Phosphoproteome of human U251 glioblastoma cells after 72 h of inducible DYRK1A knockdown

U251 glioblastoma cells carrying a doxycycline-inducible shRNA against DYRK1A were induced for 72 h and compared with the same cells without doxycycline. DYRK1A is a proline-directed kinase that phosphorylates cell-cycle regulators. The study proposes that losing DYRK1A stabilises cyclin B and raises CDK1 activity. Phosphopeptides were enriched from whole-cell digests and quantified label-free.

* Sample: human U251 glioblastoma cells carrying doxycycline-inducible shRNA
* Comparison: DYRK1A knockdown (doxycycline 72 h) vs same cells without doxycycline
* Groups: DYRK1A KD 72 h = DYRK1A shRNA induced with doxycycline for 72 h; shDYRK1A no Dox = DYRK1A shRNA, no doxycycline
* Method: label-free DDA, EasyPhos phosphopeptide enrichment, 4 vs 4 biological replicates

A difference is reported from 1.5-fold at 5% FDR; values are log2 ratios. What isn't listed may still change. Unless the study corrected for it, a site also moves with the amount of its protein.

Of 12686 phosphorylation sites tested, 23 were higher and 95 lower in “DYRK1A KD 72 h” than in “shDYRK1A no Dox”.

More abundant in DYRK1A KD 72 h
* VIM S72 (Vimentin) [P08670]; +3.3, 3/3 agree, q=0.01
* IGFBP5 T124 (Insulin-like growth factor-binding protein 5) [P24593]; +2.7, 4/4 agree, q=0.009
* NCOR1 S2337 (Nuclear receptor corepressor 1) [O75376]; +2.0, 4/4 agree, q=0.008
* DNAJA2 S394 and/or S395 (DnaJ homolog subfamily A member 2) [O60884]; +1.6, 4/4 agree, q=0.04
* H1-4/H1-3/H1-2 S36 (Histone H1.4) [P10412]; +1.2, 4/4 agree, q=0.03
* NUP153 S516 (Nuclear pore complex protein Nup153) [P49790]; +1.2, 4/4 agree, q=0.03
* H1-10 S31 (Histone H1.10) [Q92522]; +1.2, 4/4 agree, q=0.006
* JUNB S259 (Transcription factor JunB) [P17275]; +1.2, 3/3 agree, q=0.04
* USP22 S237 (Ubiquitin carboxyl-terminal hydrolase 22) [Q9UPT9]; +1.1, 4/4 agree, q=0.01
* CDKN1B S178 (Cyclin-dependent kinase inhibitor 1B) [P46527]; +1.1, 4/4 agree, q=0.03
* NASP S421 (Nuclear autoantigenic sperm protein) [P49321]; +1.0, 4/4 agree, q=0.03
* NR2C2 S46 (Nuclear receptor subfamily 2 group C member 2) [P49116]; +0.9, 4/4 agree, q=0.04
* SGO1 S256 (Shugoshin 1) [Q5FBB7]; +0.9, 4/4 agree, q=0.03
* EED S34 (Polycomb protein EED) [O75530]; +0.9, 4/4 agree, q=0.05
* CDC25B S353 (M-phase inducer phosphatase 2) [P30305]; +0.9, 4/4 agree, q=0.03
* NCOR1 S224 (Nuclear receptor corepressor 1) [O75376]; +0.9, 4/4 agree, q=0.03
* NOP2 S786 (28S rRNA (cytosine(4447)-C(5))-methyltransferase) [P46087]; +0.7, 4/4 agree, q=0.05
* TOP2A S1377 (DNA topoisomerase 2-alpha) [P11388]; +0.7, 4/4 agree, q=0.05
* POLR1G S285 (DNA-directed RNA polymerase I subunit RPA34) [O15446]; +0.7, 4/4 agree, q=0.05
* DSN1 S81 (Kinetochore-associated protein DSN1 homolog) [Q9H410]; +0.7, 4/4 agree, q=0.05
* RB1 T821 (Retinoblastoma-associated protein) [P06400]; +0.6, 4/4 agree, q=0.05
* LIG1 S76 (DNA ligase 1) [P18858]; +0.6, 4/4 agree, q=0.05
* GTF3C2 S167 (General transcription factor 3C polypeptide 2) [Q8WUA4]; +0.6, 4/4 agree, q=0.05

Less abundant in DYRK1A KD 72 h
* TAF15 S226 (TATA-binding protein-associated factor 2N) [Q92804]; -5.0, 2/2 agree, q=0.009
* KTN1 S77 (Kinectin) [Q86UP2]; -3.4, 2/2 agree, q=0.05
* TRIM56 S469 (E3 ubiquitin-protein ligase TRIM56) [Q9BRZ2]; -3.2, 3/3 agree, q=0.05
* SVIL T852 (Supervillin) [O95425]; -2.6, 3/3 agree, q=0.008
* PRKCG/PRKCA T514 (Protein kinase C gamma type) [P05129]; -2.1, 4/4 agree, q=0.01
* AKT1S1 S183 (Proline-rich AKT1 substrate 1) [Q96B36]; -2.0, 4/4 agree, q=0.01
* SLC4A7 S403 (Sodium bicarbonate cotransporter 3) [Q9Y6M7]; -2.0, 4/4 agree, q=0.002
* SLC4A10/SLC4A7 S238 (Sodium-driven chloride bicarbonate exchanger) [Q6U841]; -2.0, 4/4 agree, q=0.003
* SLCO3A1 T674 (Solute carrier organic anion transporter family member 3A1) [Q9UIG8]; -1.9, 4/4 agree, q=0.05
* SLK S348 (STE20-like serine/threonine-protein kinase) [Q9H2G2]; -1.8, 2/2 agree, q=0.03
* SLC4A7 S1176 (Sodium bicarbonate cotransporter 3) [Q9Y6M7]; -1.8, 4/4 agree, q=0.01
* GPR39 S396 (G-protein coupled receptor 39) [O43194]; -1.8, 4/4 agree, q=0.006
* MAP1A S2252 (Microtubule-associated protein 1A) [P78559]; -1.7, 4/4 agree, q=0.006
* SSH3 S37 (Protein phosphatase Slingshot homolog 3) [Q8TE77]; -1.7, 4/4 agree, q=0.006
* MAP1A S2074 (Microtubule-associated protein 1A) [P78559]; -1.6, 3/3 agree, q=0.02
* PTPN13 S969 (Tyrosine-protein phosphatase non-receptor type 13) [Q12923]; -1.6, 4/4 agree, q=0.006
* SLC4A7 S242 (Sodium bicarbonate cotransporter 3) [Q9Y6M7]; -1.6, 2/2 agree, q=0.04
* SLC1A4 S527 (Neutral amino acid transporter A) [P43007]; -1.6, 3/3 agree, q=0.03
* MAP1A S2256 (Microtubule-associated protein 1A) [P78559]; -1.6, 4/4 agree, q=0.006
* PCDHGC3 S791 (Protocadherin gamma-C3) [Q9UN70]; -1.6, 3/3 agree, q=0.008
* TRIP11 T1846 (Thyroid receptor-interacting protein 11) [Q15643]; -1.5, 4/4 agree, q=0.008
* SPTBN1 T2187 (Spectrin beta chain, non-erythrocytic 1) [Q01082]; -1.5, 4/4 agree, q=0.01
* SLC4A7 S84 (Sodium bicarbonate cotransporter 3) [Q9Y6M7]; -1.5, 4/4 agree, q=0.006
* CTTNBP2NL S488 (CTTNBP2 N-terminal-like protein) [Q9P2B4]; -1.5, 4/4 agree, q=0.04
* EPN1 T470 (Epsin-1) [Q9Y6I3]; -1.5, 4/4 agree, q=0.01
* WDR13 S70 and/or S74 (WD repeat-containing protein 13) [Q9H1Z4]; -1.5, 4/4 agree, q=0.01
* FAM117B S136 (Protein FAM117B) [Q6P1L5]; -1.5, 2/2 agree, q=0.03
* TRIM2 S375 (Tripartite motif-containing protein 2) [Q9C040]; -1.4, 4/4 agree, q=0.05
* CDC42EP1 S195 (Cdc42 effector protein 1) [Q00587]; -1.4, 4/4 agree, q=0.05
* AFDN S1265 (Afadin) [P55196]; -1.4, 4/4 agree, q=0.03
* FAM117B S10 (Protein FAM117B) [Q6P1L5]; -1.4, 3/3 agree, q=0.05
* DCLK1 S36 (Serine/threonine-protein kinase DCLK1) [O15075]; -1.4, 4/4 agree, q=0.03
* TRIP11 S1842 (Thyroid receptor-interacting protein 11) [Q15643]; -1.3, 4/4 agree, q=0.006
* AFDN T1330 (Afadin) [P55196]; -1.3, 4/4 agree, q=0.03
* DCLK1 S32 (Serine/threonine-protein kinase DCLK1) [O15075]; -1.3, 4/4 agree, q=0.03
* MAP7 S183 (Ensconsin) [Q14244]; -1.3, 4/4 agree, q=0.05
* PPP2R5D S573 (Serine/threonine-protein phosphatase 2A 56 kDa regulatory subunit delta isoform) [Q14738]; -1.3, 4/4 agree, q=0.03
* SEC16A S331 (Protein transport protein Sec16A) [O15027]; -1.3, 3/3 agree, q=0.05
* AKT1S1 T246 (Proline-rich AKT1 substrate 1) [Q96B36]; -1.2, 4/4 agree, q=0.008
* MAP1A S2259 (Microtubule-associated protein 1A) [P78559]; -1.2, 3/3 agree, q=0.03
* CDC42EP4 S208 (Cdc42 effector protein 4) [Q9H3Q1]; -1.2, 3/3 agree, q=0.04
* FRMD4A S694 (FERM domain-containing protein 4A) [Q9P2Q2]; -1.2, 4/4 agree, q=0.008
* NDRG1 S362 (Protein NDRG1) [Q92597]; -1.1, 3/3 agree, q=0.01
* MAP1A S319 and/or S322 (Microtubule-associated protein 1A) [P78559]; -1.1, 4/4 agree, q=0.03
* FAM53C S122 (Protein FAM53C) [Q9NYF3]; -1.1, 4/4 agree, q=0.05
* PCDHGC3/PCDHGB7/PCDHGB3/… T905 (Protocadherin gamma-C3) [Q9UN70]; -1.1, 4/4 agree, q=0.03
* PFKP S386 (ATP-dependent 6-phosphofructokinase, platelet type) [Q01813]; -1.1, 3/3 agree, q=0.05
* ACIN1 S714 (Apoptotic chromatin condensation inducer in the nucleus) [Q9UKV3]; -1.1, 4/4 agree, q=0.05
* PKP2 S251 (Plakophilin-2) [Q99959]; -1.1, 4/4 agree, q=0.04
* MAP1A S1776 (Microtubule-associated protein 1A) [P78559]; -1.1, 4/4 agree, q=0.04
* TRIO S2508 (Triple functional domain protein) [O75962]; -1.0, 4/4 agree, q=0.05
* SLC6A6 S21 (Transporter) [P31641]; -1.0, 4/4 agree, q=0.03
* RANBP2 S1456 (E3 SUMO-protein ligase RanBP2) [P49792]; -1.0, 4/4 agree, q=0.03
* PSD4 S1019 (PH and SEC7 domain-containing protein 4) [Q8NDX1]; -1.0, 4/4 agree, q=0.03
* EEPD1 S200 and/or S204 and/or T207 (Endonuclease/exonuclease/phosphatase family domain-containing protein 1) [Q7L9B9]; -1.0, 4/4 agree, q=0.01
* TANC1 S63 (Protein TANC1) [Q9C0D5]; -1.0, 4/4 agree, q=0.03
* PI4KA S1436 (Phosphatidylinositol 4-kinase alpha) [P42356]; -1.0, 4/4 agree, q=0.05
* FNBP1 S299 (Formin-binding protein 1) [Q96RU3]; -1.0, 4/4 agree, q=0.01
* TRIM2 S459 (Tripartite motif-containing protein 2) [Q9C040]; -1.0, 3/3 agree, q=0.05
* NDRG1 T366 (Protein NDRG1) [Q92597]; -1.0, 4/4 agree, q=0.006
* AKAP12 S780 (A-kinase anchor protein 12) [Q02952]; -1.0, 4/4 agree, q=0.03
* MAP1A S2019 (Microtubule-associated protein 1A) [P78559]; -1.0, 4/4 agree, q=0.006
* TSC22D4 S165 (TSC22 domain family protein 4) [Q9Y3Q8]; -1.0, 4/4 agree, q=0.03
* EML3 S176 (Echinoderm microtubule-associated protein-like 3) [Q32P44]; -0.9, 4/4 agree, q=0.05
* MAP1A S2022 (Microtubule-associated protein 1A) [P78559]; -0.9, 4/4 agree, q=0.008
* DCP1A T401 (mRNA-decapping enzyme 1A) [Q9NPI6]; -0.9, 4/4 agree, q=0.04
* RAB12 S21 (Ras-related protein Rab-12) [Q6IQ22]; -0.9, 4/4 agree, q=0.01
* VIM S51 (Vimentin) [P08670]; -0.9, 4/4 agree, q=0.03
* MAP1A S1146 (Microtubule-associated protein 1A) [P78559]; -0.9, 4/4 agree, q=0.05
* WDR47 S284 (WD repeat-containing protein 47) [A0A0A0MRE6]; -0.9, 4/4 agree, q=0.02
* TRIO S2455 (Triple functional domain protein) [O75962]; -0.9, 4/4 agree, q=0.03
* PGM1 S117 (Phosphoglucomutase-1) [P36871]; -0.9, 4/4 agree, q=0.02
* PRUNE2 S2102 (Protein prune homolog 2) [Q8WUY3]; -0.9, 4/4 agree, q=0.04
* MAP1A T616 (Microtubule-associated protein 1A) [P78559]; -0.9, 4/4 agree, q=0.03
* PRUNE2 S1842 (Protein prune homolog 2) [Q8WUY3]; -0.9, 3/3 agree, q=0.04
* AKAP12 S783 (A-kinase anchor protein 12) [Q02952]; -0.9, 4/4 agree, q=0.05
* MAP1A S612 (Microtubule-associated protein 1A) [P78559]; -0.9, 4/4 agree, q=0.03
* MAP1A S996 (Microtubule-associated protein 1A) [P78559]; -0.9, 4/4 agree, q=0.03
* TBC1D2B S957 (TBC1 domain family member 2B) [Q9UPU7]; -0.9, 4/4 agree, q=0.05
* CLIP1 S143 (CAP-Gly domain-containing linker protein 1) [P30622]; -0.8, 4/4 agree, q=0.05
* MAP1A S1675 (Microtubule-associated protein 1A) [P78559]; -0.8, 4/4 agree, q=0.02
* ADD1 S586 (Alpha-adducin) [P35611]; -0.8, 4/4 agree, q=0.05
* MAP1A S1762 (Microtubule-associated protein 1A) [P78559]; -0.8, 4/4 agree, q=0.03
* BLTP3A S1103 (Bridge-like lipid transfer protein family member 3A) [Q6BDS2]; -0.8, 4/4 agree, q=0.04
* LGALS1 S30 (Galectin-1) [P09382]; -0.8, 4/4 agree, q=0.05
* MAP1A S1172 (Microtubule-associated protein 1A) [P78559]; -0.8, 4/4 agree, q=0.05
* GPR39 S430 (G-protein coupled receptor 39) [O43194]; -0.8, 4/4 agree, q=0.05
* MCC S702 and/or S706 (Colorectal mutant cancer protein) [P23508]; -0.8, 4/4 agree, q=0.05
* PRUNE2 S597 (Protein prune homolog 2) [Q8WUY3]; -0.8, 4/4 agree, q=0.05
* SNX1 S72 (Sorting nexin-1) [Q13596]; -0.7, 4/4 agree, q=0.05
* PEAK1 S568 (Inactive tyrosine-protein kinase PEAK1) [Q9H792]; -0.7, 4/4 agree, q=0.04
* MLLT4 S1756 (Afadin) [A8MQ02]; -0.7, 4/4 agree, q=0.05
* EHBP1 S432 (EH domain-binding protein 1) [Q8NDI1]; -0.7, 4/4 agree, q=0.05
* FAM65B S21 (Protein FAM65B) [F5GX51]; -0.7, 4/4 agree, q=0.03
* MTFR1L S103 (Mitochondrial fission regulator 1-like) [Q9H019]; -0.6, 4/4 agree, q=0.03

Sites that rise include cell-cycle and chromatin proteins such as histone H1 S31 and S36, RB1 T821, CDC25B S353, TOP2A S1377 and shugoshin S256, in line with increased CDK activity. Falling sites include five on SLC4A7, several on MAP1A, and TAF15 S226, which drops about 32-fold. The control cells received no doxycycline, so a small part of the change may come from the drug itself.